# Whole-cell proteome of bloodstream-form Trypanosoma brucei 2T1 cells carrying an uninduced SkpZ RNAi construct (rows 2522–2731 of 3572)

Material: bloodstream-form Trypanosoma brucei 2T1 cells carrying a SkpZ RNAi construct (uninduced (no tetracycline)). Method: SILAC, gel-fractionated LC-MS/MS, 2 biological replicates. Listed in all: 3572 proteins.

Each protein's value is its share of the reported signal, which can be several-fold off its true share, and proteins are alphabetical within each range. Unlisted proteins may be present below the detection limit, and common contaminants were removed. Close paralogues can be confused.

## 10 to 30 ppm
mRNA processing protein, putative (Tb11.02.5390b); Anaphase-promoting complex subunit CDC23 (Tb927.1.3910); RNA Interference Factor 5 (Tb927.10.10730); Vacuolar protein sorting-associated protein 16 homolog, putative (Tb927.10.13020); hypothetical protein, conserved (Tb927.10.13550); WD domain, G-beta repeat, putative (Tb927.10.15640); Uncharacterized protein (Tb927.10.4470); FAZ-tip-localizing protein required for cytokinesis (Tb927.10.6360); hypothetical protein, conserved (Tb927.11.11810); Kinetochore interacting phosphatase 7 (Tb927.11.12480); ubiquitin carboxyl-terminal hydrolase, putative (Tb927.11.16100); MICOS complex subunit MIC10-2 (Tb927.11.2190); hypothetical protein, conserved (Tb927.11.2340); Metallopeptidase family M24, putative (Tb927.11.4190); Gp63-1 surface protease homolog, putative (Tb927.11.7710); conserved protein (Tb927.11.9040); Tetratricopeptide repeat, putative (Tb927.2.1850).
hypothetical protein, conserved (Tb927.2.2390); adenosine transporter 2, putative (Tb927.2.6220); dihydrolipoamide dehydrogenase (Tb927.3.4390); zinc finger protein 3 (Tb927.3.720); protein transport protein Sec61 gamma subunit, putative (Tb927.3.960); hypothetical protein, conserved (Tb927.4.3970); zinc finger CCCH domain containing protein 13 (Tb927.5.1580); hypothetical protein, conserved (Tb927.6.3030); Nucleotide sugar transporter 4 (Tb927.6.3960); succinate dehydrogenase subunit 3 (Tb927.6.4130); Protein of unknown function (DUF544), putative (Tb927.6.4380); conserved protein (Tb927.7.3590); Sister chromatid cohesion protein 1 (Tb927.7.6900); hypothetical protein, conserved (Tb927.7.7190); hypothetical protein, conserved (Tb927.8.5320); Glutathione S-transferase, C-terminal domain containing protein, putative (Tb927.8.6600); receptor-type adenylate cyclase GRESAG 4, putative (Tb927.8.7920).
Flagellar Member 4 (Tb927.8.7950); hypothetical protein, conserved (Tb927.9.10060); trafficking protein particle complex subunit 1, putative (Tb927.9.12870).

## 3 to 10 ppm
variant surface glycoprotein (VSG), pseudogene (Tb05.5K5.460); C2 domain-containing protein (Tb11.01.2730); retrotransposon hot spot (RHS) protein, putative (Tb11.v5.0567); retrotransposon hot spot (RHS) protein, putative (Tb11.v5.0594); Dithiol glutaredoxin 2 (Tb927.1.1770); Domain of unknown function (DUF4456), putative (Tb927.1.3250); BRO1 domain-containing protein (Tb927.1.3270); conserved protein, unknown function (Tb927.1.650); conserved protein, unknown function (Tb927.1.670); Uncharacterized protein (Tb927.1.690); Uncharacterized protein (Tb927.1.790); hypothetical protein, conserved (Tb927.10.10080); splicing factor Prp31 (Tb927.10.10700); Axonemal inner arm dynein light chain, putative (Tb927.10.11800); 60S ribosome subunit biogenesis protein NIP7, putative (Tb927.10.11990); hypothetical protein, conserved (Tb927.10.12390); SNARE domain-containing protein, putative (Tb927.10.12450); AN1-like zinc finger, putative (Tb927.10.12970); Multisite-specific tRNA:(cytosine-C(5))-methyltransferase, putative (Tb927.10.12980).
Domain of unknown function (DUF4042), putative (Tb927.10.1310); chaperone protein DnaJ, putative (Tb927.10.13830); TPR repeat, putative (Tb927.10.14560); adenylate kinase, putative (Tb927.10.2540); BolA-like protein, putative (Tb927.10.260); predicted WD40 repeat protein (Tb927.10.2700); cap guanine-N7 methyltransferase (Tb927.10.4500); PUB domain containing protein, putative (Tb927.10.4510); chaperone protein DnaJ, putative (Tb927.10.5040); Tb927.10.5120; MORN repeat containing protein (Tb927.10.6230); Flagellar Member 2 (Tb927.10.7290); hypothetical protein, conserved (Tb927.10.7300); terminal uridylyltransferase 3, putative (Tb927.10.7310); hypothetical protein, conserved (Tb927.10.7580); hypothetical protein, conserved (Tb927.10.8090); Phosphatidylinositol 3-kinase tor1 (Tb927.10.8420); Myosin-like coiled-coil protein, putative (Tb927.10.8870); hypothetical protein, conserved (Tb927.10.8960).
Serine/threonine-protein phosphatase PGAM5, mitochondrial, putative (Tb927.11.10340); glycosyl hydrolase-like protein (Tb927.11.10370); COG (conserved oligomeric Golgi) complex component, COG2/Domain of unknown function (DUF3510), putative (Tb927.11.10580); glucosidase II beta subunit-like protein, putative (Tb927.11.10700); Region in Clathrin and VPS, putative (Tb927.11.1160); conserved protein (Tb927.11.11880); Domain of unknown function (DUF4470)/Domain of unknown function (DUF4471), putative (Tb927.11.1210); Der1-like family, putative (Tb927.11.12590); copper-transporting ATPase-like protein, putative (Tb927.11.1260); hypothetical protein, conserved (Tb927.11.13590); hypothetical protein, conserved (Tb927.11.13680); Radial spoke protein 11 (Tb927.11.13690); hypothetical protein, conserved (Tb927.11.13820); phosphatidylinositol 3-related kinase, putative (Tb927.11.14680); Exocyst complex component Sec6, putative (Tb927.11.1610); TPR repeat, putative (Tb927.11.16380); vesicular transport protein (CDC48 homologue), putative (Tb927.11.1660); Rab5-interacting protein (Rab5ip), putative (Tb927.11.17010); hypothetical protein, conserved (Tb927.11.2030).
hypothetical protein (Tb927.11.2245); Flabarin, putative (Tb927.11.2410); glycosomal transporter (GAT2) (Tb927.11.3130); hypothetical protein (Tb927.11.3370); mitochondrial calcium uniporter (Tb927.11.4260); ULK family serine/threonine-protein kinase, putative (Tb927.11.4470); hypothetical protein, conserved (Tb927.11.450); mitochondrial DNA polymerase I protein B (Tb927.11.4690); transcription elongation factor s-II, putative (Tb927.11.4960); Anaphase-promoting complex-associated protein AP1 (Tb927.11.5590); conserved protein, unknown function (Tb927.11.6600); hypothetical protein, conserved (Tb927.11.6820); acidocalcisomal pyrophosphatase (Tb927.11.7060); eukaryotic translation initiation factor 2-alpha kinase 1, putative (Tb927.11.7210); major facilitator superfamily, putative (Tb927.11.7300); aurora B kinase (Tb927.11.8220); DPCD protein family, putative (Tb927.11.8900); Enriched in surface-labeled proteome protein 10 (Tb927.2.1700); casein kinase II, alpha chain (Tb927.2.2430).
hypothetical protein, conserved (Tb927.2.5200); Surp module, putative (Tb927.3.1140); Nuclear cap-binding protein subunit 66 (Tb927.3.1340); Minicircle replication factor 172 (Tb927.3.2050); brix domain containing protein, putative (Tb927.3.2830); hypothetical protein, conserved (Tb927.3.4600); Ankyrin repeats (3 copies), putative (Tb927.3.880); hypothetical protein, conserved (Tb927.4.1150); centrin-1 (Tb927.4.2260); hypothetical protein, conserved (Tb927.4.2640); hypothetical protein, conserved (Tb927.4.2890); hypothetical protein, conserved (Tb927.4.3150); EF-hand domain pair, putative (Tb927.4.3330); Mitochondrial ATP synthase subunit, putative (Tb927.4.3450); hypothetical protein, conserved (Tb927.4.4060); RNA editing mediator complex protein 5 (Tb927.4.4160); Nucleoporin NUP62 (Tb927.4.5200); GRIP domain containing protein, putative (Tb927.4.640); geranylgeranyl transferase type II beta subunit, putative (Tb927.4.690).
Peptidase family C78, putative (Tb927.4.730); WD domain, G-beta repeat, putative (Tb927.4.960); Phosphorylated CTD interacting factor 1 WW domain containing protein, putative (Tb927.5.2310); chaperone protein DnaJ, putative (Tb927.5.2880); poly(adp-ribose) polymerase (Tb927.5.3050); queuine tRNA-ribosyltransferase, putative (Tb927.5.3520); Nicastrin, putative (Tb927.5.4060); invariant surface glycoprotein, putative (Tb927.5.410); dolichyl-P-Man:GDP-Man5GlcNAc2-PP-dolichyl alpha-1,2-mannosyltransferase, putative (Tb927.6.1140); hypothetical protein, conserved (Tb927.6.1430); polynucleotide kinase 3-phosphatase, putative (Tb927.6.1580); retrotransposon hot spot protein 1 (RHS1), putative (Tb927.6.160); Alpha/beta hydrolase family, putative (Tb927.6.1810); LMBR1-like membrane protein, putative (Tb927.6.1980); Bardet-Biedl syndrome 2 protein (Tb927.6.2020); GTPase activating protein, conserved (Tb927.6.2830); cyclosome subunit 1, putative (Tb927.6.3280); hypothetical protein, conserved (Tb927.6.3720); DNA ligase I, putative (Tb927.6.4780).
dephospho-CoA kinase, putative (Tb927.6.710); regulator of chromosome condensation, putative (Tb927.7.1190); hypothetical protein, conserved (Tb927.7.1380); SUMO-interacting motif-containing protein (Tb927.7.2450); Mitochondrial SSU ribosomal protein, putative (Tb927.7.3050); Galactose oxidase, central domain containing protein, putative (Tb927.7.3090); Thioesterase-like superfamily, putative (Tb927.7.330); Mitochondrial pyruvate carrier 2 (Tb927.7.3520); PQ loop repeat, putative (Tb927.7.3860); hypothetical protein, conserved (Tb927.7.4490); Golgi complex component 7 (COG7), putative (Tb927.7.450); Domain of unknown function (DUF4201), putative (Tb927.7.4510); hypothetical protein, conserved (Tb927.7.4760); hypothetical protein, conserved (Tb927.7.4960); hypothetical protein, conserved (Tb927.7.5190); C2 domain/Ankyrin repeats (3 copies), putative (Tb927.7.5300); lipin (Tb927.7.5450); hypothetical protein (Tb927.7.5615); hypothetical protein, conserved (Tb927.7.6210).
hypothetical protein, conserved (Tb927.7.6590); chaperone protein DnaJ, putative (Tb927.7.680); Tb927.8.1090; hypothetical protein, conserved (Tb927.8.2430); spliceosomal U5 snRNP-specific protein, putative (Tb927.8.2560); hypothetical protein, conserved (Tb927.8.3020); hypothetical protein (Tb927.8.3270); hypothetical protein, conserved (Tb927.8.3890); hypothetical protein, conserved (Tb927.8.4320); fatty-acid amide hydrolase, putative (Tb927.8.5080); diacylglycerol kinase, putative (Tb927.8.5140); hypothetical protein, conserved (Tb927.8.6020); hypothetical protein, conserved (Tb927.8.6270); hypothetical protein, conserved (Tb927.8.6870); hypothetical protein, conserved (Tb927.8.7080); lipase, putative (Tb927.8.7440); monoglyceride lipase, putative (Tb927.8.8020); Nucleoporin NUP75 (Tb927.8.8050); amino acid transporter AATP5 (Tb927.8.8290).
chaperone protein DnaJ, putative (Tb927.8.8310); hypothetical protein, conserved (Tb927.9.10470); pre-rRNA-processing protein PNO1, putative (Tb927.9.11840); Peroxin 19 (Tb927.9.12290); thioredoxin, putative (Tb927.9.12330); hypothetical protein, conserved (Tb927.9.12340); Leucine carboxyl methyltransferase/Cupin-like domain containing protein, putative (Tb927.9.12780); hypothetical protein, conserved (Tb927.9.13050); hypothetical protein, conserved (Tb927.9.13330); Myosin-like protein 2 (Tb927.9.1340); hypothetical protein, conserved (Tb927.9.1360); hypothetical protein, conserved (Tb927.9.14230); CHAT domain containing protein, putative (Tb927.9.15290); Zn-finger in Ran binding protein and others/SPRY domain/HECT-domain (ubiquitin-transferase), putative (Tb927.9.1770); EB1-like C-terminal motif containing protein, putative (Tb927.9.2760); hypothetical protein, conserved (Tb927.9.4290); succinate dehydrogenase iron-sulfur subunit, putative (Tb927.9.5960); hypothetical protein, conserved (Tb927.9.8650); tRNA nucleotidyltransferase, putative (Tb927.9.8780).
WD domain, G-beta repeat, putative (Tb927.9.9090); hypothetical protein, conserved (Tb927.9.9190).